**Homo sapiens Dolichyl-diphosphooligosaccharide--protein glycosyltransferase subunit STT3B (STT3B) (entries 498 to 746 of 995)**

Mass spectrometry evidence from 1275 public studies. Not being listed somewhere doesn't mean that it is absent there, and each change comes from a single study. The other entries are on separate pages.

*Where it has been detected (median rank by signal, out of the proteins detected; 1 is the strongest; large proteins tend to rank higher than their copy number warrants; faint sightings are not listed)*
HK-2 cells (Homo sapiens with Severe acute respiratory syndrome coronavirus 2) | no. 1500 of 4300 (1 study)
RERF-LC-KJ cells | no. 1300 of 3300 (1 study)
ABC-1 cells | no. 1300 of 3300 (1 study)
meningioma | no. 1100 of 2100 (1 study)
TT cells | no. 2100 of 8100 (1 study)
iPSC-derived podocytes | no. 1300 of 3400 (1 study)
HBLAK cells | no. 1100 of 2400 (1 study)
NT2-D1 cells | no. 1600 of 4800 (1 study)
SK-BR-3 cells | no. 1700 of 5600 (3 studies, 1200 to 3000)
GSC456 glioblastoma stem cells | no. 1900 of 7000 (1 study)
MIA PaCa-2 cells | no. 1800 of 6100 (9 studies, middle half 1700 to 1900)
SGBS preadipocytes | no. 1200 of 2600 (1 study)
nasal epithelium ALI culture (Homo sapiens with Severe acute respiratory syndrome coronavirus 2) | no. 1500 of 4300 (1 study)
NCI-H1650 cells | no. 1300 of 3300 (1 study)
BT40 cells | no. 1600 of 4600 (1 study)
HEK293T cells | no. 1700 of 5600 (38 studies, middle half 1200 to 2300)
colon mucosa | no. 1500 of 4200 (3 studies, 1400 to 2000)
nasal epithelium ALI culture | no. 1500 of 4300 (1 study)
OCI-Ly1 cells | no. 2100 of 7900 (1 study)
H4 neuroglioma cells | no. 1400 of 3500 (1 study)
epidermal keratinocytes | no. 1400 of 3400 (2 studies, 850 to 1900)
AsPC-1 cells | no. 1700 of 5300 (2 studies, 950 to 2500)
stem cell-derived cardiomyocyte aggregates | no. 1500 of 4000 (1 study)
urinary bladder | no. 1600 of 4600 (1 study)
Caco-2 cells | no. 1700 of 4900 (6 studies, 590 to 4500)
intervertebral disc (Homo sapiens with Mycobacterium tuberculosis) | no. 900 of 1400 (1 study)
olfactory mucosa | no. 1400 of 3300 (1 study)
prostate tumor orthograft (Homo sapiens with Mus musculus) | no. 1300 of 3100 (1 study)
interventricular septum | no. 1800 of 5400 (1 study)
dentate gyrus | no. 1700 of 4900 (1 study)
olfactory neuroepithelial cells | no. 1300 of 2900 (1 study)
duodenum | no. 940 of 1500 (1 study)
A-498 cells | no. 1800 of 5300 (2 studies, 1700 to 1800)
LN-18 cells | no. 1200 of 2300 (1 study)
heart left ventricle | no. 1800 of 5500 (3 studies, 1500 to 2100)
hTERT-BJ-5ta fibroblasts | no. 1200 of 2300 (1 study)
JJN-3 cells | no. 2200 of 8400 (1 study)
HFFF-TERT fibroblasts (Homo sapiens with Human betaherpesvirus 5) | no. 2000 of 7000 (2 studies, 1600 to 2500)
Ramos cells | no. 1800 of 5500 (4 studies, 1200 to 2300)
gastric tumor stroma | no. 970 of 1500 (1 study)
HPB-ALL cells | no. 1400 of 3200 (1 study)
pancreatic duct-like organoids | no. 1800 of 5200 (2 studies, 1500 to 2000)
chronic lymphocytic leukemia cells | no. 1600 of 4000 (2 studies, 1400 to 1700)
tumor | no. 2000 of 6200 (1 study)
fibroblasts (Homo sapiens with Murine respirovirus) | no. 2100 of 7300 (1 study)
decidua | no. 1100 of 1900 (1 study)
ascending colon | no. 1200 of 2300 (1 study)
SW48 cells | no. 1400 of 3400 (1 study)
IMR-90 cells | no. 2100 of 7500 (1 study)
BEAS-2B cells | no. 1800 of 5100 (2 studies, 1400 to 2200)
OMM2.5 cells | no. 1400 of 3400 (1 study)
pancreatic ductal adenocarcinoma xenograft (Homo sapiens with Mus musculus) | no. 1300 of 2800 (1 study)
bronchial epithelial cells (Homo sapiens with Severe acute respiratory syndrome coronavirus 2) | no. 1800 of 5400 (1 study)
tumor-associated macrophages | no. 1700 of 4700 (2 studies, 1200 to 2300)
lung tumor | no. 1700 of 4700 (5 studies, 780 to 2500)
perirhinal cortex | no. 1800 of 4900 (1 study)
mitral valve | no. 1400 of 3000 (1 study)
pancreatic tumor stroma | no. 1100 of 1900 (1 study)
osteosarcoma cells | no. 2100 of 7100 (1 study)
A2780 cells | no. 2200 of 7300 (3 studies, 710 to 3100)
carotid atherosclerotic plaque | no. 1700 of 4400 (1 study)
ACH-3P cells | no. 1300 of 2600 (1 study)
LGG275 astrocytoma cells | no. 1900 of 5300 (1 study)
CFPAC-1 cells | no. 1200 of 2300 (1 study)
MUTZ-3 cells | no. 1700 of 4200 (1 study)
kidney cortex | no. 1700 of 4600 (2 studies, 1600 to 1800)
pluripotent stem cell-derived neurons | no. 1600 of 4100 (1 study)
coronary artery smooth muscle cells | no. 1500 of 3600 (2 studies, 1400 to 1600)
EBC-1 cells | no. 2200 of 7100 (1 study)
1BR3-hTERT cells | no. 2200 of 7400 (1 study)
451Lu cells | no. 1600 of 4000 (1 study)
fibroblastic foci | no. 1200 of 2000 (2 studies, 880 to 1400)
SW1990 cells | no. 2200 of 7000 (1 study)
HBEC3-KT cells | no. 1800 of 4600 (1 study)
SeAx cells | no. 1500 of 3500 (1 study)
myotubes | no. 1300 of 2500 (3 studies, 960 to 1700)
ERα-CALUX cells | no. 1800 of 4700 (1 study)
monocytes | no. 1400 of 2900 (4 studies, 740 to 2100)
intracellular in epithelial cells (Pseudomonas aeruginosa with Homo sapiens) | no. 1700 of 4200 (1 study)
SUP-T1 cells | no. 1400 of 2700 (2 studies, 1200 to 1500)
NCI-H292 cells | no. 1200 of 2000 (1 study)
NCI-H1568 cells | no. 2200 of 7200 (1 study)
SK-MEL-239 cells | no. 1800 of 4700 (1 study)
T24 cells | no. 2000 of 5700 (3 studies, 1800 to 2000)
ALL-SIL cells | no. 1500 of 3300 (1 study)
coronary artery endothelial cells | no. 1700 of 3900 (2 studies, 1600 to 1700)
oocytes | no. 1200 of 1900 (1 study)
143B cells | no. 1800 of 4500 (1 study)
HGEK-16 gingival keratinocytes (Homo sapiens with Aggregatibacter actinomycetemcomitans) | no. 1500 of 3300 (1 study)
microglia | no. 2300 of 7200 (1 study)
brown adipocytes | no. 1500 of 3100 (1 study)
UM-UC-3 cells | no. 1700 of 4100 (2 studies, 1100 to 2300)
WPMY-1 cells | no. 1500 of 3100 (1 study)
thrombus | no. 1100 of 1800 (2 studies, 800 to 1400)
cancer cell lines | no. 2200 of 6900 (2 studies, 1300 to 3200)
anterior lens capsule | no. 2000 of 5500 (1 study)
hepatic progenitor cells | no. 1600 of 3400 (1 study)
A431 cells | no. 2400 of 7900 (3 studies, 2200 to 2400)
PeTa cells | no. 1600 of 3700 (1 study)
head and neck squamous cell carcinoma tumor | no. 2600 of 9200 (1 study)
LUHMES cells | no. 1900 of 4700 (2 studies, 1300 to 2400)
hESC-derived organoids | no. 2300 of 7200 (1 study)
MAST109 cells | no. 2500 of 8700 (1 study)
RD cells (Homo sapiens with Enterovirus A71) | no. 1400 of 2600 (1 study)
gastric tumor tissue immune cells | no. 1100 of 1600 (1 study)
RPE1 cells | no. 1900 of 4600 (3 studies, 1100 to 2100)
ovarian clear cell carcinoma cells | no. 2100 of 6100 (1 study)
neuroepithelial stem cells | no. 1600 of 3200 (1 study)
HEK293A cells | no. 1800 of 4400 (1 study)
neurons | no. 2100 of 5800 (1 study)
ECRF24 cells | no. 1600 of 3300 (1 study)
HCC1937 cells | no. 1800 of 4100 (1 study)
HaCaT cells | no. 2500 of 8400 (3 studies, 1800 to 3200)
Hs 578T cells | no. 2100 of 5600 (2 studies, 500 to 3700)
RC-K8 cells | no. 2500 of 7800 (1 study)
2102Ep cells | no. 1600 of 3200 (1 study)
white matter | no. 2300 of 6900 (1 study)
hippocampus | no. 2000 of 5300 (1 study)
mesangial cells | no. 2300 of 6800 (1 study)
AC16 cells (Homo sapiens with Severe acute respiratory syndrome coronavirus 2) | no. 1800 of 4400 (1 study)
esophageal epithelium | no. 1400 of 2500 (1 study)
MDA-MB-435 cells | no. 1300 of 2000 (1 study)
CA1 region of hippocampus | no. 2000 of 5300 (1 study)
EGI-1 cells | no. 2100 of 5800 (1 study)
substantia nigra | no. 2000 of 5000 (2 studies, 1700 to 2300)
myocardium | no. 1500 of 2800 (1 study)
Expi293F cells | no. 1700 of 3400 (1 study)
BT12 cells | no. 1400 of 2400 (1 study)
double-positive cells | no. 2200 of 5800 (1 study)
blastocyst | no. 2200 of 5800 (1 study)
skeletal muscle fibers | no. 1300 of 2000 (4 studies, 350 to 1600)
intrahepatic cholangiocarcinoma cell lines | no. 1500 of 2700 (1 study)
stratum corneum | no. 1700 of 3500 (1 study)
pancreatic stellate cells | no. 1900 of 4200 (1 study)
myospheres | no. 1400 of 2500 (1 study)
KYSE-270 cells | no. 2600 of 8300 (1 study)
CD8+ T cells | no. 1500 of 2800 (2 studies, 1500 to 1600)
iPSC-derived midbrain dopaminergic neurons | no. 2400 of 6800 (2 studies)
skin organoid epidermis | no. 2500 of 7100 (1 study)
HGEK-16 gingival keratinocytes (Homo sapiens with Aggregatibacter aphrophilus) | no. 1700 of 3300 (1 study)
colorectal tumor | no. 1900 of 4000 (5 studies, 880 to 2000)
SK-OV-3 cells | no. 2100 of 4800 (3 studies, 1800 to 3100)
pancreatic stroma | no. 1300 of 2000 (1 study)
HFF-1 cells (Homo sapiens with Monkeypox virus) | no. 1600 of 3000 (1 study)
TEX cells | no. 2400 of 6800 (1 study)
RT-112 cells | no. 1500 of 2600 (1 study)
tonsil | no. 2100 of 5000 (1 study)
HEK293 Flp-In cells | no. 2700 of 8400 (1 study)
HGEK-16 gingival keratinocytes | no. 1600 of 3100 (1 study)
visceral adipose tissue | no. 1400 of 2300 (1 study)
PC-3 and PC-3M cells | no. 1500 of 2600 (1 study)
right atrium | no. 2200 of 5200 (2 studies, 2000 to 2300)
786-O cells | no. 1400 of 2200 (1 study)
glioblastoma primary cells | no. 1700 of 3200 (1 study)
thymus | no. 1700 of 3100 (1 study)
skin | no. 1800 of 3600 (8 studies, middle half 1200 to 2300)
SUIT-2 cells | no. 1500 of 2500 (1 study)
telencephalic organoids | no. 2300 of 5900 (1 study)
HGEK-16 gingival keratinocytes (Homo sapiens with Aggregatibacter aphrophilus with Aggregatibacter actinomycetemcomitans) | no. 1700 of 3300 (1 study)
luminal progenitor cells | no. 2300 of 5800 (1 study)
KURAMOCHI cells | no. 2200 of 5100 (1 study)
activated CD4+ T cells | no. 1800 of 3400 (1 study)
iPS cells | no. 1900 of 3800 (4 studies, 1800 to 2000)
brain | no. 2200 of 5100 (3 studies, 1400 to 2900)
left ventricle myocardium | no. 1600 of 2700 (1 study)
RMG-1 cells | no. 1600 of 2500 (1 study)
Caki-1 cells | no. 1600 of 2800 (2 studies, 1400 to 1900)
MRC-5 cells (Homo sapiens with Simian adenovirus Y25 with Severe acute respiratory syndrome coronavirus 2) | no. 2400 of 5900 (1 study)
HMC3 cells | no. 2800 of 8100 (2 studies, 2400 to 3200)
CD34+ hematopoietic stem/progenitor cells | no. 2600 of 7000 (1 study)
memory T cells | no. 2300 of 5500 (1 study)
epithelial cells | no. 1700 of 2900 (1 study)
spleen | no. 1800 of 3200 (1 study)
right ventricle myocardium | no. 1600 of 2600 (1 study)
SK-N-BE(2) cells | no. 2600 of 6600 (2 studies, 2300 to 2900)
entorhinal cortex | no. 2200 of 4800 (1 study)
NIH:OVCAR-3 cells | no. 2200 of 4900 (1 study)
Caki-2 cells | no. 1800 of 3300 (1 study)
induced regulatory T cells | no. 1900 of 3500 (1 study)
umbilical cord blood | no. 1500 of 2200 (1 study)
SKOV3-IP1 cells | no. 2600 of 6300 (1 study)
ChiPS4 cells | no. 2000 of 3900 (1 study)
left atrium | no. 2400 of 5300 (1 study)
HMEC-1 cells | no. 1900 of 3300 (1 study)
femoral artery | no. 2000 of 3600 (1 study)
circulating osteoprogenitor cells | no. 1800 of 2900 (1 study)
SK-N-SH cells (Homo sapiens with Severe acute respiratory syndrome coronavirus 2) | no. 2300 of 4600 (1 study)
rectal cancer | no. 2100 of 4000 (1 study)
naive T cells | no. 2400 of 5400 (1 study)
left ventricle | no. 2400 of 5000 (5 studies, 1000 to 2500)
hippocampal graft (Homo sapiens with Mus musculus) | no. 2900 of 7600 (1 study)
kidney tubules | no. 2300 of 5000 (1 study)
adipose-derived stem cells | no. 1900 of 3100 (1 study)
ACHN cells | no. 2000 of 3400 (1 study)
cerebral cortex | no. 2500 of 5500 (3 studies, 2200 to 2800)
brainstem organoids | no. 1800 of 3000 (1 study)
K029A cells | no. 2800 of 6600 (1 study)
IGROV1 cells | no. 2500 of 5200 (1 study)
MRC-5 cells | no. 2600 of 5900 (1 study)
soleus muscle | no. 2000 of 3600 (1 study)
lentoid bodies | no. 3200 of 8700 (1 study)
H1975 cells | no. 1900 of 3000 (1 study)
bone marrow mesenchymal progenitor cells | no. 2000 of 3500 (1 study)
SCaBER cells | no. 2600 of 5400 (1 study)
KARPAS-45 cells | no. 2000 of 3400 (1 study)
HFFF-TERT fibroblasts (Homo sapiens with Vaccinia virus) | no. 2900 of 6900 (2 studies, 2300 to 3600)
cultured adipocytes | no. 2700 of 6000 (1 study)
differentiated neurons | no. 2000 of 3200 (1 study)
ES-2 cells | no. 2500 of 4800 (1 study)
teratoma | no. 2100 of 3400 (1 study)
Ewing sarcoma cells | no. 3000 of 7300 (1 study)
frontal lobe | no. 1900 of 3000 (1 study)
RPTEC/TERT1 cells | no. 2200 of 4000 (1 study)
naive pluripotent stem cells | no. 2300 of 4300 (1 study)
neural stem cell spheroids | no. 1800 of 2600 (1 study)
skeletal muscle myotubes | no. 2100 of 3400 (2 studies)
Burkitt lymphoma tumor | no. 2500 of 4900 (1 study)
IMR-32 cells | no. 2100 of 3200 (1 study)
LM2 cells | no. 3100 of 7400 (1 study)
epidermis of skin equivalent | no. 2200 of 3700 (1 study)
regulatory T cells | no. 2000 of 3100 (1 study)
high-grade glioma | no. 2200 of 3500 (2 studies, 1500 to 2800)
HEK293T cells (Homo sapiens with Severe acute respiratory syndrome coronavirus 2) | no. 2700 of 5200 (1 study)
RCC4 cells | no. 2900 of 6300 (1 study)
THP-1 cells (Homo sapiens with Semliki Forest virus) | no. 2600 of 4900 (1 study)
paraganglioma | no. 2200 of 3500 (1 study)
HFFF-TERT fibroblasts | no. 3100 of 6900 (2 studies, 2500 to 3700)
brainstem | no. 2400 of 4000 (1 study)
SCC13 cells | no. 2500 of 4400 (1 study)
kidney tubulointerstitium | no. 3200 of 6800 (1 study)
COR-L24 cells | no. 3500 of 8500 (1 study)
glioblastoma tumor | no. 2200 of 3100 (1 study)
CD3+ T cells | no. 2100 of 3100 (1 study)
MD55A3 cells | no. 3400 of 7700 (1 study)
HK-2 cells | no. 2600 of 4600 (2 studies, 2300 to 3000)
OPM-2 cells | no. 3500 of 8100 (1 study)
cultured breast cell line | no. 3300 of 6900 (1 study)
CaOV3 cells | no. 2800 of 5000 (1 study)
SK-N-SH cells (Homo sapiens with West Nile virus) | no. 2200 of 3200 (1 study)
lymphoma cell lines | no. 3800 of 9100 (1 study)
olfactory bulb | no. 2300 of 3300 (1 study)
cerebellum | no. 2500 of 3700 (1 study)
OVSAHO cells | no. 2900 of 5000 (1 study)
SK-N-BE(2) cells (Homo sapiens with Human alphaherpesvirus 3) | no. 3000 of 5600 (1 study)
prefrontal cortex | no. 3800 of 8500 (1 study)
iPSC-derived dopaminergic neurons | no. 3900 of 8800 (1 study)
temporal cortex | no. 2900 of 4800 (2 studies, 2200 to 3500)
BeWo b30 cells | no. 2700 of 4000 (1 study)
dental pulp stem cells | no. 2800 of 4400 (1 study)